# Protein content of the postnatal day 18 C57BL/6J mouse neural retina [1-375 of 7137]

Neural retinas were dissected from normal C57BL/6J mice at postnatal day 18, shortly after eye opening, when the rod and cone photoreceptors are maturing. Whole-tissue protein extracts were digested with trypsin and measured by data-independent acquisition mass spectrometry. These mice are the wild-type reference in a study of the rd10 model of retinitis pigmentosa.

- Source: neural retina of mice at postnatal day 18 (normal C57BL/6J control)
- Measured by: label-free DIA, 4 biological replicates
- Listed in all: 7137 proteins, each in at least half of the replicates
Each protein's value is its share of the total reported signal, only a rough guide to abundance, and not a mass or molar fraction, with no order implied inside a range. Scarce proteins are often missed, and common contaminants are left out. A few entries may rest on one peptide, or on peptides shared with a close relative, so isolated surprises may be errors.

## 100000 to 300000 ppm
- H2ac4 Histone H2A type 1-B

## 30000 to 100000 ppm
- H2bc7 Histone H2B type 1-F/J/L
- H4c1 Histone H4

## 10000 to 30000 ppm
- Actb Actin, cytoplasmic 1
- Ckb Creatine kinase B-type
- Gapdh Glyceraldehyde-3-phosphate dehydrogenase
- H1-2 Histone H1.2
- H1-3 Histone H1.3
- H1-4 Histone H1.4
- H3c2 Histone H3.2
- Tuba1b Tubulin alpha-1B chain
- Tubb4b Tubulin beta-4B chain

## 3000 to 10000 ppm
- Aldoa Fructose-bisphosphate aldolase A
- Atp1a2 Sodium/potassium-transporting ATPase subunit alpha-2
- Atp5f1a ATP synthase F(1) complex subunit alpha, mitochondrial
- Atp5f1b ATP synthase F(1) complex catalytic subunit beta, mitochondrial
- Eef1a1 Elongation factor 1-alpha 1
- Eno1 Alpha-enolase
- Gnai2 Guanine nucleotide-binding protein G(i) subunit alpha-2
- Gnat1 Guanine nucleotide-binding protein G(t) subunit alpha-1
- Gnb1 Guanine nucleotide-binding protein G(I)/G(S)/G(T) subunit beta-1
- Gnb2 Guanine nucleotide-binding protein G(I)/G(S)/G(T) subunit beta-2
- H1-5 Histone H1.5
- Hnrnpa2b1 Heterogeneous nuclear ribonucleoproteins A2/B1
- Hspa8 Heat shock cognate 71 kDa protein
- Ldha L-lactate dehydrogenase A chain
- Mdh1 Malate dehydrogenase, cytoplasmic
- Mif Macrophage migration inhibitory factor
- Pkm Pyruvate kinase PKM
- Ppia Peptidyl-prolyl cis-trans isomerase A
- Rps27a Ubiquitin-ribosomal protein eS31 fusion protein
- Sag S-arrestin
- Tpi1 Triosephosphate isomerase
- Tubb2b Tubulin beta-2B chain
- Tubb5 Tubulin beta-5 chain
- Ywhab 14-3-3 protein beta/alpha

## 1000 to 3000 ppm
- Aldoc Fructose-bisphosphate aldolase C
- Anp32a Acidic leucine-rich nuclear phosphoprotein 32 family member A
- Anp32e Acidic leucine-rich nuclear phosphoprotein 32 family member E
- Atp1a3 Sodium/potassium-transporting ATPase subunit alpha-3
- Atp1b2 Sodium/potassium-transporting ATPase subunit beta-2
- Basp1 Brain acid soluble protein 1
- Ca2 Carbonic anhydrase 2
- Calm1 Calmodulin-1
- Cfl1 Cofilin-1
- Crmp1 Dihydropyrimidinase-related protein 1
- Crym Ketimine reductase mu-crystallin
- Dpysl2 Dihydropyrimidinase-related protein 2
- Dpysl3 Dihydropyrimidinase-related protein 3
- Eno3 Beta-enolase
- Gapdhs Glyceraldehyde-3-phosphate dehydrogenase, testis-specific
- Gdi1 Rab GDP dissociation inhibitor alpha
- Glo1 Lactoylglutathione lyase
- Glul Glutamine synthetase
- Gngt1 Guanine nucleotide-binding protein G(T) subunit gamma-T1
- Got1 Aspartate aminotransferase, cytoplasmic
- Got2 Aspartate aminotransferase, mitochondrial
- Gpi Glucose-6-phosphate isomerase
- H1-0 Histone H1.0
- H1-1 Histone H1.1
- Hivep3 Transcription factor HIVEP3
- Hmgb2 High mobility group protein B2
- Hnrnpa1 Heterogeneous nuclear ribonucleoprotein A1
- Hnrnpa3 Heterogeneous nuclear ribonucleoprotein A3
- Hnrnpc Heterogeneous nuclear ribonucleoproteins C1/C2
- Hnrnpd Heterogeneous nuclear ribonucleoprotein D0
- Hnrnph1 Heterogeneous nuclear ribonucleoprotein H
- Hnrnpk Heterogeneous nuclear ribonucleoprotein K
- Hnrnpu Heterogeneous nuclear ribonucleoprotein U
- Hsp90aa1 Heat shock protein HSP 90-alpha
- Hsp90ab1 Heat shock protein HSP 90-beta
- Hspa1b Heat shock 70 kDa protein 1B
- Lmnb1 Lamin-B1
- Macroh2a1 Core histone macro-H2A.1
- Mdh2 Malate dehydrogenase, mitochondrial
- Ncam1 Neural cell adhesion molecule 1
- Nono Non-POU domain-containing octamer-binding protein
- Npm1 Nucleophosmin
- Pdc Phosducin
- Pebp1 Phosphatidylethanolamine-binding protein 1
- Pgam1 Phosphoglycerate mutase 1
- Pgk1 Phosphoglycerate kinase 1
- Prdx2 Peroxiredoxin-2
- Prdx6 Peroxiredoxin-6
- Prph2 Peripherin-2
- Ptms Parathymosin
- Ran GTP-binding nuclear protein Ran
- Rcvrn Recoverin
- Rlbp1 Retinaldehyde-binding protein 1
- Rnf180 E3 ubiquitin-protein ligase RNF180
- Rom1 Rod outer segment membrane protein 1
- Slc25a3 Solute carrier family 25 member 3
- Slc25a4 ADP/ATP translocase 1
- Slc25a5 ADP/ATP translocase 2
- Slc2a1 Solute carrier family 2, facilitated glucose transporter member 1
- Srsf3 Serine/arginine-rich splicing factor 3
- Stxbp1 Syntaxin-binding protein 1
- Syt1 Synaptotagmin-1
- Tkt Transketolase
- Vamp2 Vesicle-associated membrane protein 2
- Vdac1 Non-selective voltage-gated ion channel VDAC1
- Vim Vimentin
- Ywhae 14-3-3 protein epsilon
- Ywhaz 14-3-3 protein zeta/delta

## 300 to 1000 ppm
- Acat1 Acetyl-CoA acetyltransferase, mitochondrial
- Acly ATP-citrate synthase
- Aco2 Aconitate hydratase, mitochondrial
- Acot7 Cytosolic acyl coenzyme A thioester hydrolase
- Actg1 Actin, cytoplasmic 2
- Actn1 Alpha-actinin-1
- Ahcy Adenosylhomocysteinase
- Alb Albumin
- Alyref THO complex subunit 4
- Amph Amphiphysin
- Arf1 ADP-ribosylation factor 1
- Arhgdia Rho GDP-dissociation inhibitor 1
- Arl3 ADP-ribosylation factor-like protein 3
- Atp1a1 Sodium/potassium-transporting ATPase subunit alpha-1
- Atp1b1 Sodium/potassium-transporting ATPase subunit beta-1
- Atp5f1c ATP synthase F(1) complex subunit gamma, mitochondrial
- Atp5me ATP synthase F(0) complex subunit e, mitochondrial
- Atp5mf ATP synthase F(0) complex subunit f, mitochondrial
- Atp5pd ATP synthase peripheral stalk subunit d, mitochondrial
- Atp5pf ATP synthase peripheral stalk subunit F6, mitochondrial
- Atp5po ATP synthase peripheral stalk subunit OSCP, mitochondrial
- Atp6v0a1 V-type proton ATPase 116 kDa subunit a 1
- Atp6v0d1 V-type proton ATPase subunit d 1
- Atp6v1a V-type proton ATPase catalytic subunit A
- Atp6v1b2 V-type proton ATPase subunit B, brain isoform
- Atp6v1e1 V-type proton ATPase subunit E 1
- Atp6v1h V-type proton ATPase subunit H
- Brd4 Bromodomain-containing protein 4
- Bsg Basigin
- Cadm1 Cell adhesion molecule 1
- Calb2 Calretinin
- Calr Calreticulin
- Camk2b Calcium/calmodulin-dependent protein kinase type II subunit beta
- Cand1 Cullin-associated NEDD8-dissociated protein 1
- Canx Calnexin
- Cbx3 Chromobox protein homolog 3
- Cct3 T-complex protein 1 subunit gamma
- Cct4 T-complex protein 1 subunit delta
- Cct5 T-complex protein 1 subunit epsilon
- Cct8 T-complex protein 1 subunit theta
- Cirbp Cold-inducible RNA-binding protein
- Ckmt1 Creatine kinase U-type, mitochondrial
- Cltc Clathrin heavy chain 1
- Cotl1 Coactosin-like protein
- Cox4i1 Cytochrome c oxidase subunit 4 isoform 1, mitochondrial
- Cox5a Cytochrome c oxidase subunit 5A, mitochondrial
- Cs Citrate synthase, mitochondrial
- Cycs Cytochrome c, somatic
- Dbi Acyl-CoA-binding protein
- Ddah1 N(G),N(G)-dimethylarginine dimethylaminohydrolase 1
- Ddah2 Putative hydrolase DDAH2
- Ddt D-dopachrome decarboxylase
- Ddx17 Probable ATP-dependent RNA helicase DDX17
- Ddx39b Spliceosome RNA helicase Ddx39b
- Ddx5 Probable ATP-dependent RNA helicase DDX5
- Dhx9 ATP-dependent RNA helicase A
- Dlat Dihydrolipoyllysine-residue acetyltransferase component of pyruvate dehydrogenase complex, mitochondrial
- Dnm1 Dynamin-1
- Dpysl4 Dihydropyrimidinase-related protein 4
- Dpysl5 Dihydropyrimidinase-related protein 5
- Dstn Destrin
- Dync1h1 Cytoplasmic dynein 1 heavy chain 1
- Eef1a2 Elongation factor 1-alpha 2
- Eef1g Elongation factor 1-gamma
- Eef2 Elongation factor 2
- Eif4a1 Eukaryotic initiation factor 4A-I
- Eif4a3 Eukaryotic initiation factor 4A-III
- Elavl1 ELAV-like protein 1
- Eno2 Gamma-enolase
- Epb41l2 Band 4.1-like protein 2
- Fabp7 Fatty acid-binding protein, brain
- Fau Ubiquitin-like FUBI-ribosomal protein eS30 fusion protein
- Fus RNA-binding protein FUS
- Ganab Neutral alpha-glucosidase AB
- Gdi2 Rab GDP dissociation inhibitor beta
- Gnao1 Guanine nucleotide-binding protein G(o) subunit alpha
- Gstp1 Glutathione S-transferase P 1
- Guk1 Guanylate kinase
- H2ac21 Histone H2A type 2-B
- H2az1 Histone H2A.Z
- H2bc21 Histone H2B type 2-E
- H3-5 Histone H3.3C
- Hba Hemoglobin subunit alpha
- Hbb-b1 Hemoglobin subunit beta-1
- Hdgf Hepatoma-derived growth factor
- Hdgfl3 Hepatoma-derived growth factor-related protein 3
- Hk1 Hexokinase-1
- Hk2 Hexokinase-2
- Hmga1 High mobility group protein HMG-I/HMG-Y
- Hmgb1 High mobility group protein B1
- Hmgb3 High mobility group protein B3
- Hnrnpa0 Heterogeneous nuclear ribonucleoprotein A0
- Hnrnpab Heterogeneous nuclear ribonucleoprotein A/B
- Hnrnpdl Heterogeneous nuclear ribonucleoprotein D-like
- Hnrnph2 Heterogeneous nuclear ribonucleoprotein H2
- Hnrnpl Heterogeneous nuclear ribonucleoprotein L
- Hnrnpm Heterogeneous nuclear ribonucleoprotein M
- Hnrnpul2 Heterogeneous nuclear ribonucleoprotein U-like protein 2
- Hp1bp3 Heterochromatin protein 1-binding protein 3
- Hprt1 Hypoxanthine-guanine phosphoribosyltransferase
- Hsp90b1 Endoplasmin
- Hspa4 Heat shock 70 kDa protein 4
- Hspa5 Endoplasmic reticulum chaperone BiP
- Hspd1 60 kDa heat shock protein, mitochondrial
- Hspe1 10 kDa heat shock protein, mitochondrial
- Idh3a Isocitrate dehydrogenase [NAD] subunit alpha, mitochondrial
- Ilf2 Interleukin enhancer-binding factor 2
- Ilf3 Interleukin enhancer-binding factor 3
- Impa1 Inositol monophosphatase 1
- Impdh1 Inosine-5'-monophosphate dehydrogenase 1
- Khsrp Far upstream element-binding protein 2
- Ldhb L-lactate dehydrogenase B chain
- Macroh2a2 Core histone macro-H2A.2
- Map1b Microtubule-associated protein 1B
- Map2 Microtubule-associated protein 2
- Map3k19 Mitogen-activated protein kinase kinase kinase 19
- Mapt Microtubule-associated protein tau
- Matr3 Matrin-3
- Mtco2 Cytochrome c oxidase subunit 2
- Mug1 Murinoglobulin-1
- Myef2 Myelin expression factor 2
- Napb Beta-soluble NSF attachment protein
- Ncl Nucleolin
- Ndufb10 NADH dehydrogenase [ubiquinone] 1 beta subcomplex subunit 10
- Ndufs1 NADH-ubiquinone oxidoreductase 75 kDa subunit, mitochondrial
- Nme1 Nucleoside diphosphate kinase A
- Nme2 Nucleoside diphosphate kinase B
- Nsf Vesicle-fusing ATPase
- Otub1 Ubiquitin thioesterase OTUB1
- Oxct1 Succinyl-CoA:3-ketoacid coenzyme A transferase 1, mitochondrial
- Pafah1b2 Platelet-activating factor acetylhydrolase IB subunit alpha2
- Park7 Parkinson disease protein 7 homolog
- Pcbp2 Poly(rC)-binding protein 2
- Pcbp3 Poly(rC)-binding protein 3
- Pde6a Rod cGMP-specific 3',5'-cyclic phosphodiesterase subunit alpha
- Pde6b Rod cGMP-specific 3',5'-cyclic phosphodiesterase subunit beta
- Pde6g Retinal rod rhodopsin-sensitive cGMP 3',5'-cyclic phosphodiesterase subunit gamma
- Pdha1 Pyruvate dehydrogenase E1 component subunit alpha, somatic form, mitochondrial
- Pdia3 Protein disulfide-isomerase A3
- Pfkl ATP-dependent 6-phosphofructokinase, liver type
- Pfn1 Profilin-1
- Pfn2 Profilin-2
- Pgam2 Phosphoglycerate mutase 2
- Pgd 6-phosphogluconate dehydrogenase, decarboxylating
- Ppa1 Inorganic pyrophosphatase
- Ppib Peptidyl-prolyl cis-trans isomerase B
- Ppp2cb Serine/threonine-protein phosphatase 2A catalytic subunit beta isoform
- Ppp2r1a Serine/threonine-protein phosphatase 2A 65 kDa regulatory subunit A alpha isoform
- Prdx1 Peroxiredoxin-1
- Prdx5 Peroxiredoxin-5, mitochondrial
- Psap Prosaposin
- Psip1 PC4 and SFRS1-interacting protein
- Psma6 Proteasome subunit alpha type-6
- Pura Transcriptional activator protein Pur-alpha
- Purb Transcriptional regulator protein Pur-beta
- Pygm Glycogen phosphorylase, muscle form
- Rab10 Ras-related protein Rab-10
- Rab2a Ras-related protein Rab-2A
- Rab3a Ras-related protein Rab-3A
- Rab3d Ras-related protein Rab-3D
- Rack1 Small ribosomal subunit protein RACK1
- Rbm3 RNA-binding protein 3
- Rbmxl1 RNA binding motif protein, X-linked-like-1
- Rbp3 Retinol-binding protein 3
- Rdh12 Retinol dehydrogenase 12
- Rpl13 Large ribosomal subunit protein eL13
- Rpl14 Large ribosomal subunit protein eL14
- Rpl18 Large ribosomal subunit protein eL18
- Rpl22 Large ribosomal subunit protein eL22
- Rpl24 Large ribosomal subunit protein eL24
- Rpl27 Large ribosomal subunit protein eL27
- Rpl27a Large ribosomal subunit protein uL15
- Rpl35a Large ribosomal subunit protein eL33
- Rpl4 Large ribosomal subunit protein uL4
- Rpl6 Large ribosomal subunit protein eL6
- Rpl7 Large ribosomal subunit protein uL30
- Rplp2 Large ribosomal subunit protein P2
- Rps10 Small ribosomal subunit protein eS10
- Rps12 Small ribosomal subunit protein eS12
- Rps13 Small ribosomal subunit protein uS15
- Rps14 Small ribosomal subunit protein uS11
- Rps16 Small ribosomal subunit protein uS9
- Rps18 Small ribosomal subunit protein uS13
- Rps19 Small ribosomal subunit protein eS19
- Rps2 Small ribosomal subunit protein uS5
- Rps25 Small ribosomal subunit protein eS25
- Rps3 Small ribosomal subunit protein uS3
- Rps3a Small ribosomal subunit protein eS1
- Rps4x Small ribosomal subunit protein eS4
- Rps6 Small ribosomal subunit protein eS6
- Rps7 Small ribosomal subunit protein eS7
- Rps8 Small ribosomal subunit protein eS8
- Rps9 Small ribosomal subunit protein uS4
- Rpsa Small ribosomal subunit protein uS2
- Rs1 Retinoschisin
- Rtn3 Reticulon-3
- Rtn4 Reticulon-4
- Set Protein SET
- Sfn 14-3-3 protein sigma
- Sfpq Splicing factor, proline- and glutamine-rich
- Slc12a5 Solute carrier family 12 member 5
- Slc1a3 Excitatory amino acid transporter 1
- Snap25 Synaptosomal-associated protein 25
- Sncb Beta-synuclein
- Snrpb Small nuclear ribonucleoprotein-associated protein B
- Snrpd2 Small nuclear ribonucleoprotein Sm D2
- Snrpd3 Small nuclear ribonucleoprotein Sm D3
- Sod1 Superoxide dismutase [Cu-Zn]
- Sod2 Superoxide dismutase [Mn], mitochondrial
- Sptan1 Spectrin alpha chain, non-erythrocytic 1
- Sptbn1 Spectrin beta chain, non-erythrocytic 1
- Srsf1 Serine/arginine-rich splicing factor 1
- Srsf2 Serine/arginine-rich splicing factor 2
- Srsf7 Serine/arginine-rich splicing factor 7
- Stmn1 Stathmin
- Stx3 Syntaxin-3
- Sv2a Synaptic vesicle glycoprotein 2A
- Syncrip Heterogeneous nuclear ribonucleoprotein Q
- Tagln3 Transgelin-3
- Taldo1 Transaldolase
- Tardbp TAR DNA-binding protein 43
- Tma7 Translation machinery-associated protein 7
- Tmpo Lamina-associated polypeptide 2, isoforms beta/delta/epsilon/gamma
- Tmsb10 Thymosin beta-10
- Trim28 Transcription intermediary factor 1-beta
- Tsn Translin
- Tuba1a Tubulin alpha-1A chain
- Tuba1c Tubulin alpha-1C chain
- Tubb3 Tubulin beta-3 chain
- Tubb4a Tubulin beta-4A chain
- Tubb6 Tubulin beta-6 chain
- U2af2 Splicing factor U2AF 65 kDa subunit
- Uba1 Ubiquitin-like modifier-activating enzyme 1
- Ube2n Ubiquitin-conjugating enzyme E2 N
- Ube2v2 Ubiquitin-conjugating enzyme E2 variant 2
- Uchl1 Ubiquitin carboxyl-terminal hydrolase isozyme L1
- Uqcrc2 Cytochrome b-c1 complex subunit 2, mitochondrial
- Vcp Transitional endoplasmic reticulum ATPase
- Vdac2 Non-selective voltage-gated ion channel VDAC2
- Vdac3 Non-selective voltage-gated ion channel VDAC3
- Ywhaq 14-3-3 protein theta
- Zdbf2 DBF4-type zinc finger-containing protein 2 homolog

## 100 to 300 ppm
- Ak1 Adenylate kinase isoenzyme 1
- Akr1a1 Aldo-keto reductase family 1 member A1
- Atp1b3 Sodium/potassium-transporting ATPase subunit beta-3
- Atp2b1 Plasma membrane calcium-transporting ATPase 1
- Atp5pb ATP synthase peripheral stalk subunit b, mitochondrial
- Cisd1 CDGSH iron-sulfur domain-containing protein 1
- Ctbp2 C-terminal-binding protein 2
- Dctn2 Dynactin subunit 2
- Ddx1 ATP-dependent RNA helicase DDX1
- Ddx3x ATP-dependent RNA helicase DDX3X
- Dnm2 Dynamin-2
- Hnrnpf Heterogeneous nuclear ribonucleoprotein F
- Idh1 Isocitrate dehydrogenase [NADP] cytoplasmic
- Map4 Microtubule-associated protein 4
- Pabpc1 Polyadenylate-binding protein 1
- Ppp1cc Serine/threonine-protein phosphatase PP1-gamma catalytic subunit
- Ppp3cb Serine/threonine-protein phosphatase 2B catalytic subunit beta isoform
- Rpl11 Large ribosomal subunit protein uL5
- Rpl7a Large ribosomal subunit protein eL8
- Rplp0 Large ribosomal subunit protein uL10
- Rps15a Small ribosomal subunit protein uS8
- Rps26 Small ribosomal subunit protein eS26
- Sh3gl2 Endophilin-A1
- Slc25a11 Mitochondrial 2-oxoglutarate/malate carrier protein
- Stip1 Stress-induced-phosphoprotein 1
- Sumo2 Small ubiquitin-related modifier 2
- Syp Synaptophysin
- Tulp1 Tubby-related protein 1
- Ywhag 14-3-3 protein gamma

Histones lead the list, which fits a tissue packed with the small, dense nuclei of the photoreceptor layer. Rod phototransduction proteins such as S-arrestin (Sag) and transducin alpha (Gnat1) rank among the most abundant proteins, alongside glycolytic enzymes and the Müller glia enzyme glutamine synthetase (Glul).